**ACAD9 – Acyl-CoA dehydrogenase family member 9 in Canis lupus**

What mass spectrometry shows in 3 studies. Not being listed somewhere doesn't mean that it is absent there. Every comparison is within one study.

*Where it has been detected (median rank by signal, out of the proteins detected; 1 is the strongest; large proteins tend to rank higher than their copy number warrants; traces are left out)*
- mammary tumor [no. 1300 of 2000 (1 study)]
- endothelial colony-forming cells [no. 2600 of 7200 (1 study)]

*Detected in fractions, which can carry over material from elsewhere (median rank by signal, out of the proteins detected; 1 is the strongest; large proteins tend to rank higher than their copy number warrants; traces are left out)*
- cecum, mucus [no. 800 of 2700 (1 study)]
- proximal colon, mucus [no. 920 of 3200 (1 study)]